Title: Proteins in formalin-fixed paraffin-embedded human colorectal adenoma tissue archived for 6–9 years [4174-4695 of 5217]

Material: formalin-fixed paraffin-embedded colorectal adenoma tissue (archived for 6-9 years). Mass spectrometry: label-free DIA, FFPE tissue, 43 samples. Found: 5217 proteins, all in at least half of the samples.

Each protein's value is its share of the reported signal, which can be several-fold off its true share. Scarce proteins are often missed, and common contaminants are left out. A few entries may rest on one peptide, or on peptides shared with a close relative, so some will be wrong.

4174. CYFIP2; 13 ppm, found in 41 of 43
4175. CFI; 13 ppm, found in 41 of 43
4176. PDCL3; 13 ppm, found in 41 of 43
4177. MRPS24; 12 ppm, found in 36 of 43
4178. LRSAM1; 12 ppm, found in 40 of 43
4179. LAMC2; 12 ppm
4180. ZNF592; 12 ppm, found in 37 of 43
4181. INTS1; 12 ppm, found in 40 of 43
4182. STAG1; 12 ppm
4183. ARRDC1; 12 ppm, found in 27 of 43
4184. ITPR2; 12 ppm
4185. SRBD1; 12 ppm, found in 33 of 43
4186. GTF3C5; 12 ppm, found in 42 of 43
4187. STARD3NL; 12 ppm, found in 35 of 43
4188. GRN; 12 ppm, found in 40 of 43
4189. GLCE; 12 ppm, found in 39 of 43
4190. ACYP2; 12 ppm, found in 40 of 43
4191. ANKMY2; 12 ppm, found in 38 of 43
4192. KIF21A; 12 ppm, found in 42 of 43
4193. TMED1; 12 ppm
4194. NSL1; 12 ppm, found in 35 of 43
4195. ITGB3; 12 ppm, found in 41 of 43
4196. MAD1L1; 12 ppm
4197. NOL3; 12 ppm, found in 41 of 43
4198. FHIP2B; 12 ppm, found in 23 of 43
4199. SOWAHC; 12 ppm, found in 40 of 43
4200. MPRIP; 12 ppm, found in 42 of 43
4201. PRPH; 12 ppm, found in 34 of 43
4202. GPAT4; 12 ppm, found in 32 of 43
4203. FYTTD1; 12 ppm, found in 40 of 43
4204. HDDC2; 12 ppm, found in 42 of 43
4205. RIPK3; 12 ppm, found in 37 of 43
4206. NELFCD; 12 ppm, found in 41 of 43
4207. FRG1; 12 ppm, found in 30 of 43
4208. CEBPZ; 12 ppm, found in 42 of 43
4209. MORC3; 12 ppm, found in 39 of 43
4210. WNK1; 12 ppm, found in 40 of 43
4211. NTMT1; 12 ppm, found in 35 of 43
4212. PEX19; 12 ppm, found in 39 of 43
4213. GIT2; 12 ppm, found in 42 of 43
4214. EIF2B2; 12 ppm
4215. FGGY; 12 ppm, found in 35 of 43
4216. ARHGAP32; 12 ppm, found in 37 of 43
4217. NSUN4; 12 ppm, found in 36 of 43
4218. RARS2; 12 ppm, found in 39 of 43
4219. MRPS35; 12 ppm
4220. P3H1; 12 ppm, found in 39 of 43
4221. ZMYND8; 12 ppm, found in 32 of 43
4222. PIK3C2B; 12 ppm, found in 42 of 43
4223. GMIP; 12 ppm
4224. PCTP; 12 ppm, found in 41 of 43
4225. TMEM119; 12 ppm, found in 39 of 43
4226. PLCB4; 12 ppm, found in 41 of 43
4227. SPTB; 12 ppm
4228. KLKB1; 12 ppm, found in 37 of 43
4229. DCTN5; 12 ppm, found in 42 of 43
4230. CHORDC1; 12 ppm, found in 31 of 43
4231. UBXN6; 12 ppm, found in 35 of 43
4232. PPP4R1; 12 ppm
4233. TUBGCP3; 12 ppm
4234. INTS10; 12 ppm, found in 37 of 43
4235. DNAJC13; 12 ppm
4236. LFNG; 12 ppm, found in 27 of 43
4237. ALDH3B1; 12 ppm, found in 32 of 43
4238. GGT7; 12 ppm, found in 29 of 43
4239. BLOC1S2; 12 ppm, found in 29 of 43
4240. PPP1R21; 12 ppm, found in 41 of 43
4241. C1orf174; 12 ppm, found in 40 of 43
4242. THYN1; 12 ppm
4243. STAP2; 12 ppm, found in 40 of 43
4244. ROMO1; 12 ppm, found in 27 of 43
4245. ATG4B; 12 ppm, found in 26 of 43
4246. NUDT12; 12 ppm, found in 38 of 43
4247. BLOC1S5; 12 ppm
4248. PLXNB1; 12 ppm, found in 24 of 43
4249. GFOD1; 12 ppm
4250. MICU1; 12 ppm
4251. PANK2; 12 ppm, found in 42 of 43
4252. OAS2; 12 ppm, found in 36 of 43
4253. METTL13; 12 ppm
4254. KIF13A; 12 ppm, found in 37 of 43
4255. UGT2A3; 12 ppm, found in 32 of 43
4256. SDSL; 12 ppm, found in 36 of 43
4257. CIZ1; 12 ppm, found in 31 of 43
4258. PHF23; 12 ppm, found in 40 of 43
4259. PDZD8; 12 ppm, found in 35 of 43
4260. FYCO1; 12 ppm
4261. DEF6; 12 ppm, found in 42 of 43
4262. SHROOM3; 12 ppm, found in 36 of 43
4263. TAMM41; 12 ppm, found in 36 of 43
4264. NKRF; 12 ppm, found in 33 of 43
4265. TTC39A; 12 ppm, found in 41 of 43
4266. IGLV3-27; 12 ppm, found in 27 of 43
4267. LSP1; 12 ppm, found in 39 of 43
4268. DCP1B; 12 ppm, found in 39 of 43
4269. BICD2; 12 ppm, found in 31 of 43
4270. CCDC43; 12 ppm, found in 32 of 43
4271. TCIRG1; 12 ppm, found in 41 of 43
4272. SPAST; 12 ppm, found in 39 of 43
4273. GNB4; 12 ppm, found in 39 of 43
4274. BLOC1S1; 12 ppm, found in 36 of 43
4275. SAA4; 12 ppm, found in 41 of 43
4276. DHX29; 12 ppm
4277. A1CF; 12 ppm, found in 34 of 43
4278. MEPCE; 12 ppm, found in 40 of 43
4279. MMS19; 12 ppm
4280. ARPP19; 12 ppm, found in 29 of 43
4281. DEPTOR; 12 ppm, found in 24 of 43
4282. PTPN12; 12 ppm, found in 40 of 43
4283. FAM83B; 12 ppm, found in 40 of 43
4284. RFC3; 12 ppm
4285. GRAMD4; 12 ppm, found in 40 of 43
4286. TOE1; 12 ppm, found in 29 of 43
4287. SPAG1; 11 ppm, found in 39 of 43
4288. WAPL; 11 ppm, found in 40 of 43
4289. TXLNG; 11 ppm
4290. MCTP2; 11 ppm, found in 37 of 43
4291. CNNM4; 11 ppm
4292. WDR46; 11 ppm, found in 39 of 43
4293. ENDOG; 11 ppm, found in 34 of 43
4294. BABAM1; 11 ppm, found in 37 of 43
4295. RFX1; 11 ppm, found in 33 of 43
4296. CHMP7; 11 ppm, found in 35 of 43
4297. NT5DC1; 11 ppm, found in 42 of 43
4298. UBE2Z; 11 ppm
4299. VAV1; 11 ppm, found in 38 of 43
4300. KRR1; 11 ppm, found in 33 of 43
4301. MYH2; 11 ppm, found in 28 of 43
4302. TRIM22; 11 ppm, found in 33 of 43
4303. MARK3; 11 ppm, found in 39 of 43
4304. STRIP1; 11 ppm, found in 27 of 43
4305. NOC4L; 11 ppm, found in 42 of 43
4306. SRA1; 11 ppm, found in 35 of 43
4307. COL17A1; 11 ppm, found in 28 of 43
4308. SLC16A3; 11 ppm, found in 42 of 43
4309. VTI1A; 11 ppm, found in 28 of 43
4310. AGPAT3; 11 ppm, found in 36 of 43
4311. DDX51; 11 ppm, found in 42 of 43
4312. TJAP1; 11 ppm, found in 31 of 43
4313. SPATS2; 11 ppm, found in 40 of 43
4314. CUTC; 11 ppm, found in 35 of 43
4315. PIGO; 11 ppm, found in 41 of 43
4316. APOM; 11 ppm, found in 32 of 43
4317. CBFB; 11 ppm, found in 37 of 43
4318. PIK3R4; 11 ppm, found in 40 of 43
4319. SMARCA2; 11 ppm
4320. BCL2L1; 11 ppm, found in 42 of 43
4321. SSBP2/SSBP4; 11 ppm, found in 34 of 43
4322. RBM4B; 11 ppm, found in 35 of 43
4323. POLR1F; 11 ppm, found in 36 of 43
4324. ANO6; 11 ppm, found in 32 of 43
4325. DOCK1; 11 ppm, found in 42 of 43
4326. NFIC; 11 ppm, found in 30 of 43
4327. SLC30A6; 11 ppm, found in 26 of 43
4328. IGHV3-49; 11 ppm, found in 38 of 43
4329. ABRAXAS2; 11 ppm
4330. BIN2; 11 ppm, found in 33 of 43
4331. STAG2; 11 ppm
4332. LDLRAP1; 11 ppm, found in 33 of 43
4333. AKAP12; 11 ppm, found in 32 of 43
4334. MST1R; 11 ppm, found in 29 of 43
4335. EMILIN2; 11 ppm, found in 33 of 43
4336. NOL7; 11 ppm, found in 39 of 43
4337. RPP25; 11 ppm
4338. DENND4C; 11 ppm
4339. ARHGEF5; 11 ppm, found in 40 of 43
4340. MAK16; 11 ppm, found in 27 of 43
4341. VPS50; 11 ppm, found in 37 of 43
4342. C2orf49; 11 ppm, found in 40 of 43
4343. ABT1; 11 ppm, found in 29 of 43
4344. C8A; 11 ppm, found in 29 of 43
4345. OTC; 11 ppm, found in 26 of 43
4346. ITSN2; 11 ppm, found in 37 of 43
4347. RENBP; 11 ppm, found in 26 of 43
4348. MRPL42; 11 ppm, found in 36 of 43
4349. RPRD1A; 11 ppm, found in 40 of 43
4350. MPC1; 11 ppm, found in 24 of 43
4351. NF1; 11 ppm, found in 31 of 43
4352. CLIP1; 11 ppm
4353. ABCB10; 11 ppm
4354. REEP4; 11 ppm, found in 30 of 43
4355. CES1; 11 ppm, found in 33 of 43
4356. GPKOW; 11 ppm
4357. AHCYL1; 11 ppm, found in 36 of 43
4358. CPNE2; 11 ppm, found in 41 of 43
4359. PPP6C; 11 ppm, found in 37 of 43
4360. SMCHD1; 11 ppm, found in 41 of 43
4361. STX16; 11 ppm
4362. SLC25A10; 11 ppm, found in 39 of 43
4363. SMARCC1; 11 ppm, found in 40 of 43
4364. ICA1; 11 ppm, found in 35 of 43
4365. TFCP2; 11 ppm, found in 26 of 43
4366. ARHGEF18; 11 ppm, found in 31 of 43
4367. MIOS; 11 ppm, found in 31 of 43
4368. STARD7; 11 ppm, found in 36 of 43
4369. PPP1R12B; 11 ppm, found in 39 of 43
4370. QKI; 11 ppm, found in 32 of 43
4371. CD48; 11 ppm, found in 24 of 43
4372. LIG1; 11 ppm, found in 41 of 43
4373. PIAS1/PIAS2; 11 ppm, found in 34 of 43
4374. SPTBN2; 11 ppm, found in 37 of 43
4375. RNMT; 11 ppm, found in 34 of 43
4376. DOCK7; 11 ppm
4377. NDC1; 11 ppm, found in 37 of 43
4378. TBCD; 11 ppm
4379. NOP14; 11 ppm, found in 42 of 43
4380. DYSF; 11 ppm, found in 27 of 43
4381. DHX40; 11 ppm, found in 24 of 43
4382. IPO8; 11 ppm, found in 41 of 43
4383. MFAP5; 11 ppm, found in 37 of 43
4384. TRAF2; 11 ppm, found in 38 of 43
4385. DOHH; 11 ppm, found in 29 of 43
4386. CDK8/CDK19; 11 ppm, found in 32 of 43
4387. SCLY; 11 ppm, found in 41 of 43
4388. WFDC2; 11 ppm, found in 37 of 43
4389. SMPD4; 11 ppm, found in 42 of 43
4390. WDR91; 11 ppm, found in 40 of 43
4391. UAP1L1; 11 ppm
4392. PARP14; 11 ppm, found in 42 of 43
4393. PKP1; 11 ppm, found in 33 of 43
4394. NEPRO; 11 ppm, found in 42 of 43
4395. PIK3R1; 10 ppm, found in 42 of 43
4396. HSPA4L; 10 ppm, found in 25 of 43
4397. CHAMP1; 10 ppm, found in 42 of 43
4398. GOLGA1; 10 ppm, found in 40 of 43
4399. LSM14B; 10 ppm, found in 36 of 43
4400. NDE1; 10 ppm, found in 39 of 43
4401. RFLNA; 10 ppm, found in 30 of 43
4402. AGK; 10 ppm
4403. POP1; 10 ppm
4404. GABPB1; 10 ppm, found in 28 of 43
4405. C1orf226; 10 ppm, found in 31 of 43
4406. COMMD3; 10 ppm
4407. DPEP1; 10 ppm, found in 29 of 43
4408. ERCC5; 10 ppm, found in 40 of 43
4409. POLR1B; 10 ppm, found in 38 of 43
4410. ANKZF1; 10 ppm, found in 37 of 43
4411. METTL26; 10 ppm, found in 41 of 43
4412. SPG7; 10 ppm, found in 42 of 43
4413. SDAD1; 10 ppm, found in 36 of 43
4414. EARS2; 10 ppm
4415. ALDH3A1; 10 ppm, found in 35 of 43
4416. EXOSC3; 10 ppm, found in 40 of 43
4417. INTS14; 10 ppm, found in 37 of 43
4418. DHX38; 10 ppm
4419. THUMPD3; 10 ppm, found in 28 of 43
4420. ISCU; 10 ppm, found in 32 of 43
4421. CDC42BPA; 10 ppm, found in 42 of 43
4422. MX2; 10 ppm, found in 32 of 43
4423. MEF2D; 10 ppm, found in 37 of 43
4424. GTF3C1; 10 ppm
4425. CLEC3B; 10 ppm, found in 28 of 43
4426. STAU2; 10 ppm, found in 37 of 43
4427. EVL; 10 ppm
4428. ACTR10; 10 ppm, found in 41 of 43
4429. SYF2; 10 ppm, found in 27 of 43
4430. ERLEC1; 10 ppm, found in 40 of 43
4431. FTO; 10 ppm, found in 25 of 43
4432. METTL16; 10 ppm, found in 31 of 43
4433. UQCC1; 10 ppm, found in 38 of 43
4434. EPS8L1; 10 ppm, found in 40 of 43
4435. NFIA; 10 ppm, found in 26 of 43
4436. THSD4; 10 ppm
4437. DCUN1D1; 10 ppm
4438. INPPL1; 10 ppm, found in 39 of 43
4439. AGTRAP; 10 ppm, found in 26 of 43
4440. MRPL27; 10 ppm, found in 33 of 43
4441. PCIF1; 10 ppm, found in 26 of 43
4442. FAM107B; 10 ppm, found in 40 of 43
4443. SIRT6; 10 ppm, found in 26 of 43
4444. FHL3; 10 ppm, found in 33 of 43
4445. UHRF2; 10 ppm, found in 36 of 43
4446. TIMM21; 10 ppm, found in 38 of 43
4447. YRDC; 10 ppm, found in 30 of 43
4448. INTS7; 10 ppm, found in 25 of 43
4449. DCTD; 10 ppm, found in 33 of 43
4450. PXMP2; 10 ppm, found in 25 of 43
4451. POLR3C; 10 ppm, found in 40 of 43
4452. INPP5K; 10 ppm
4453. RBM34; 10 ppm, found in 37 of 43
4454. NOP10; 10 ppm, found in 40 of 43
4455. CRYZL1; 10 ppm, found in 41 of 43
4456. SYNRG; 10 ppm, found in 37 of 43
4457. UBQLN4; 10 ppm, found in 30 of 43
4458. PHKB; 10 ppm, found in 28 of 43
4459. AFG2A; 10 ppm, found in 35 of 43
4460. NLE1; 9.9 ppm
4461. ALG11; 9.9 ppm, found in 37 of 43
4462. FBXW9; 9.9 ppm, found in 30 of 43
4463. APAF1; 9.9 ppm, found in 39 of 43
4464. CAPN7; 9.9 ppm, found in 31 of 43
4465. OPTN; 9.9 ppm
4466. PAAF1; 9.9 ppm
4467. ZAP70; 9.9 ppm, found in 37 of 43
4468. PPP1R9B; 9.9 ppm, found in 40 of 43
4469. TNIP1; 9.8 ppm, found in 39 of 43
4470. SLC39A14; 9.8 ppm
4471. NMNAT3; 9.8 ppm, found in 29 of 43
4472. YIF1A; 9.8 ppm, found in 35 of 43
4473. IFI30; 9.8 ppm, found in 38 of 43
4474. CPA3; 9.7 ppm, found in 26 of 43
4475. PPIL2; 9.7 ppm, found in 25 of 43
4476. AGO2; 9.7 ppm, found in 33 of 43
4477. LIPA; 9.7 ppm, found in 27 of 43
4478. ATP6AP1; 9.7 ppm, found in 27 of 43
4479. SEL1L3; 9.7 ppm, found in 39 of 43
4480. GUCY2C; 9.7 ppm, found in 32 of 43
4481. TUT7; 9.7 ppm, found in 37 of 43
4482. MCRIP1; 9.7 ppm, found in 32 of 43
4483. JAK1; 9.7 ppm, found in 35 of 43
4484. SETMAR; 9.7 ppm, found in 22 of 43
4485. VPS33A; 9.7 ppm
4486. ITGB5; 9.6 ppm, found in 37 of 43
4487. ARSB; 9.6 ppm, found in 42 of 43
4488. ZNF511; 9.6 ppm, found in 27 of 43
4489. POP4; 9.6 ppm, found in 37 of 43
4490. NVL; 9.6 ppm, found in 37 of 43
4491. GGA3; 9.6 ppm, found in 30 of 43
4492. OTULINL; 9.6 ppm, found in 31 of 43
4493. APIP; 9.6 ppm, found in 36 of 43
4494. YBX2; 9.6 ppm, found in 24 of 43
4495. TARBP1; 9.6 ppm, found in 37 of 43
4496. COQ8B; 9.6 ppm, found in 42 of 43
4497. SDR16C5; 9.6 ppm, found in 37 of 43
4498. TMEM65; 9.6 ppm, found in 22 of 43
4499. RNF113A; 9.6 ppm, found in 30 of 43
4500. DHX37; 9.6 ppm, found in 37 of 43
4501. LMTK2; 9.6 ppm, found in 37 of 43
4502. INAVA; 9.5 ppm, found in 32 of 43
4503. ERBB3; 9.5 ppm, found in 35 of 43
4504. DNAAF5; 9.5 ppm
4505. BUD31; 9.5 ppm, found in 42 of 43
4506. PEX11B; 9.5 ppm
4507. ARFIP2; 9.5 ppm
4508. MAPKAPK2; 9.5 ppm, found in 26 of 43
4509. ISG15; 9.5 ppm, found in 39 of 43
4510. ZNF511-PRAP1; 9.5 ppm
4511. ZDHHC5; 9.5 ppm, found in 26 of 43
4512. PLEKHA2; 9.5 ppm, found in 38 of 43
4513. GTPBP1; 9.5 ppm, found in 39 of 43
4514. RAP1GAP; 9.5 ppm, found in 30 of 43
4515. CYGB; 9.5 ppm, found in 36 of 43
4516. THOC1; 9.5 ppm, found in 34 of 43
4517. IRF2BP1; 9.4 ppm, found in 38 of 43
4518. SCAF11; 9.4 ppm, found in 42 of 43
4519. NPM3; 9.4 ppm, found in 36 of 43
4520. PTDSS2; 9.4 ppm, found in 30 of 43
4521. MXRA7; 9.4 ppm, found in 39 of 43
4522. SDR39U1; 9.4 ppm, found in 36 of 43
4523. UNK; 9.4 ppm, found in 40 of 43
4524. BST2; 9.4 ppm, found in 39 of 43
4525. ATP9B; 9.4 ppm, found in 25 of 43
4526. CDK2AP1/CDK2AP2; 9.4 ppm, found in 30 of 43
4527. DHPS; 9.4 ppm, found in 29 of 43
4528. FNBP1L; 9.4 ppm
4529. ANAPC7; 9.4 ppm, found in 32 of 43
4530. KIFC1; 9.4 ppm, found in 27 of 43
4531. UTP25; 9.3 ppm, found in 34 of 43
4532. NCF4; 9.3 ppm, found in 34 of 43
4533. PLCG1; 9.3 ppm, found in 30 of 43
4534. MPP1; 9.3 ppm, found in 27 of 43
4535. TMF1; 9.3 ppm
4536. RFTN1; 9.3 ppm, found in 42 of 43
4537. SCRN1; 9.3 ppm, found in 32 of 43
4538. C12orf57; 9.3 ppm, found in 31 of 43
4539. PI4K2A; 9.3 ppm, found in 41 of 43
4540. PLCD1; 9.3 ppm, found in 38 of 43
4541. CIAO2B; 9.3 ppm, found in 30 of 43
4542. SPTA1; 9.3 ppm, found in 38 of 43
4543. ROCK1; 9.3 ppm, found in 41 of 43
4544. DNAJB12; 9.3 ppm, found in 33 of 43
4545. PIK3C3; 9.2 ppm, found in 42 of 43
4546. FADD; 9.2 ppm, found in 40 of 43
4547. TRNT1; 9.2 ppm
4548. ARHGEF11; 9.2 ppm, found in 38 of 43
4549. RMND1; 9.2 ppm, found in 42 of 43
4550. CPSF4; 9.2 ppm, found in 32 of 43
4551. MYO15B; 9.2 ppm, found in 31 of 43
4552. PPL; 9.2 ppm, found in 41 of 43
4553. NBAS; 9.2 ppm
4554. STAMBP; 9.2 ppm
4555. UTP15; 9.2 ppm, found in 42 of 43
4556. KAT7; 9.2 ppm, found in 39 of 43
4557. RAP1GAP2; 9.2 ppm, found in 33 of 43
4558. SERPINF1; 9.2 ppm, found in 42 of 43
4559. ISG20; 9.1 ppm, found in 42 of 43
4560. AP1S2; 9.1 ppm, found in 32 of 43
4561. NUDT6; 9.1 ppm, found in 40 of 43
4562. FASTKD5; 9.1 ppm, found in 24 of 43
4563. CLN6; 9.1 ppm, found in 39 of 43
4564. ZGPAT; 9.1 ppm, found in 39 of 43
4565. LYAR; 9 ppm, found in 27 of 43
4566. SLC35A1; 9 ppm, found in 41 of 43
4567. TBC1D2B; 9 ppm, found in 41 of 43
4568. CLCN3; 9 ppm, found in 39 of 43
4569. EXOC6; 9 ppm, found in 34 of 43
4570. TRRAP; 9 ppm
4571. MLXIP; 9 ppm, found in 28 of 43
4572. ENPP4; 9 ppm, found in 42 of 43
4573. DHTKD1; 9 ppm, found in 37 of 43
4574. TMEM41B; 9 ppm
4575. PAXBP1; 9 ppm, found in 37 of 43
4576. JAGN1; 9 ppm
4577. PRSS8; 9 ppm, found in 27 of 43
4578. BRD2; 9 ppm, found in 37 of 43
4579. RRP8; 9 ppm, found in 31 of 43
4580. MAP7D1; 9 ppm, found in 37 of 43
4581. STX18; 8.9 ppm, found in 38 of 43
4582. ZNF598; 8.9 ppm, found in 39 of 43
4583. SLC35F6; 8.9 ppm, found in 42 of 43
4584. AGAP3; 8.9 ppm
4585. RBPMS; 8.9 ppm, found in 37 of 43
4586. LIMK2; 8.9 ppm, found in 26 of 43
4587. TTI1; 8.9 ppm, found in 32 of 43
4588. IMP4; 8.9 ppm, found in 39 of 43
4589. SELENOM; 8.9 ppm, found in 40 of 43
4590. AFM; 8.9 ppm
4591. VPS18; 8.9 ppm
4592. XPC; 8.9 ppm, found in 26 of 43
4593. AFTPH; 8.9 ppm, found in 39 of 43
4594. TOX3; 8.8 ppm, found in 36 of 43
4595. FECH; 8.8 ppm, found in 29 of 43
4596. MYO9B; 8.8 ppm
4597. KRTCAP3; 8.8 ppm, found in 24 of 43
4598. STAMBPL1; 8.8 ppm, found in 25 of 43
4599. TIMM10B; 8.8 ppm, found in 39 of 43
4600. TBCE; 8.8 ppm, found in 34 of 43
4601. DHX36; 8.7 ppm, found in 32 of 43
4602. MARCHF5; 8.7 ppm, found in 23 of 43
4603. KCMF1; 8.7 ppm, found in 31 of 43
4604. NCKIPSD; 8.7 ppm, found in 42 of 43
4605. RPAP1; 8.7 ppm, found in 27 of 43
4606. ALDH1L2; 8.7 ppm, found in 24 of 43
4607. ZW10; 8.7 ppm
4608. SMAD1; 8.7 ppm, found in 42 of 43
4609. FMO5; 8.7 ppm, found in 23 of 43
4610. TSC2; 8.7 ppm, found in 42 of 43
4611. PRORP; 8.6 ppm, found in 36 of 43
4612. SLC38A10; 8.6 ppm, found in 41 of 43
4613. OAS1; 8.6 ppm, found in 24 of 43
4614. MED1; 8.6 ppm, found in 41 of 43
4615. TRUB1; 8.6 ppm, found in 41 of 43
4616. RNASEL; 8.6 ppm, found in 38 of 43
4617. UBAC1; 8.6 ppm, found in 24 of 43
4618. DDX49; 8.6 ppm, found in 32 of 43
4619. HPS6; 8.6 ppm, found in 35 of 43
4620. HOXB13; 8.6 ppm, found in 22 of 43
4621. TCEAL3; 8.6 ppm, found in 40 of 43
4622. NCAPD2; 8.6 ppm, found in 35 of 43
4623. UBE2O; 8.6 ppm
4624. PHAX; 8.6 ppm, found in 42 of 43
4625. HOOK3; 8.6 ppm, found in 33 of 43
4626. CSNK1E; 8.6 ppm, found in 26 of 43
4627. POLR1E; 8.6 ppm, found in 36 of 43
4628. METTL17; 8.5 ppm, found in 31 of 43
4629. RANBP10; 8.5 ppm, found in 27 of 43
4630. TAF9; 8.5 ppm, found in 30 of 43
4631. PLEKHG3; 8.5 ppm, found in 35 of 43
4632. PCYOX1L; 8.5 ppm, found in 31 of 43
4633. BSPRY; 8.5 ppm
4634. RIC8A; 8.5 ppm, found in 41 of 43
4635. THOC5; 8.5 ppm, found in 37 of 43
4636. FCER1G; 8.5 ppm, found in 34 of 43
4637. INPP4B; 8.5 ppm, found in 37 of 43
4638. APOBEC3C; 8.5 ppm, found in 36 of 43
4639. CSPG4; 8.5 ppm, found in 27 of 43
4640. TP53I11; 8.5 ppm, found in 42 of 43
4641. SCAF1; 8.5 ppm, found in 35 of 43
4642. CDK5; 8.5 ppm
4643. GGT1/GGT2P; 8.5 ppm, found in 23 of 43
4644. CADPS; 8.5 ppm, found in 29 of 43
4645. RBM19; 8.4 ppm, found in 34 of 43
4646. ANPEP; 8.4 ppm, found in 42 of 43
4647. STXBP1; 8.4 ppm, found in 38 of 43
4648. GUF1; 8.4 ppm, found in 30 of 43
4649. ARHGAP35; 8.4 ppm
4650. GIMAP1; 8.4 ppm, found in 41 of 43
4651. TNFAIP2; 8.4 ppm, found in 40 of 43
4652. NIBAN1; 8.4 ppm, found in 32 of 43
4653. PYHIN1; 8.4 ppm, found in 30 of 43
4654. SLFN5; 8.4 ppm, found in 42 of 43
4655. ELMO1; 8.4 ppm
4656. SH2D3A; 8.3 ppm, found in 27 of 43
4657. PLEKHA1; 8.3 ppm, found in 36 of 43
4658. NPNT; 8.3 ppm, found in 34 of 43
4659. GEMIN4; 8.3 ppm, found in 38 of 43
4660. DCAF11; 8.3 ppm, found in 41 of 43
4661. ABCB8; 8.3 ppm, found in 36 of 43
4662. ABHD17C; 8.3 ppm, found in 35 of 43
4663. AMPD3; 8.3 ppm, found in 26 of 43
4664. RASAL3; 8.3 ppm, found in 23 of 43
4665. TBC1D8B; 8.3 ppm, found in 42 of 43
4666. EGLN1; 8.3 ppm, found in 32 of 43
4667. SYVN1; 8.3 ppm, found in 31 of 43
4668. ATPAF1; 8.3 ppm, found in 26 of 43
4669. CDX2; 8.2 ppm, found in 26 of 43
4670. OSBPL3; 8.2 ppm, found in 39 of 43
4671. ASRGL1; 8.2 ppm, found in 34 of 43
4672. FAAH; 8.2 ppm, found in 32 of 43
4673. MANBA; 8.2 ppm, found in 27 of 43
4674. NCAPG; 8.2 ppm, found in 33 of 43
4675. TRIM26; 8.2 ppm, found in 36 of 43
4676. TRIM33; 8.2 ppm, found in 36 of 43
4677. TSEN34; 8.2 ppm, found in 36 of 43
4678. CNOT6L; 8.2 ppm, found in 38 of 43
4679. PPP1R18; 8.1 ppm, found in 25 of 43
4680. MGAT2; 8.1 ppm, found in 26 of 43
4681. KDM2A; 8.1 ppm, found in 32 of 43
4682. PTPRE; 8.1 ppm, found in 23 of 43
4683. CBX8; 8.1 ppm, found in 42 of 43
4684. POLR1D; 8.1 ppm, found in 27 of 43
4685. DOCK2; 8.1 ppm, found in 33 of 43
4686. PRNP; 8.1 ppm, found in 32 of 43
4687. TPRKB; 8.1 ppm
4688. SEPTIN1; 8 ppm, found in 36 of 43
4689. TAF5; 8 ppm, found in 38 of 43
4690. TUBGCP6; 8 ppm, found in 36 of 43
4691. NR2C2; 8 ppm, found in 32 of 43
4692. CHTF18; 8 ppm, found in 24 of 43
4693. CD38; 8 ppm, found in 26 of 43
4694. PPP3CB; 8 ppm, found in 30 of 43
4695. ACP3; 8 ppm, found in 25 of 43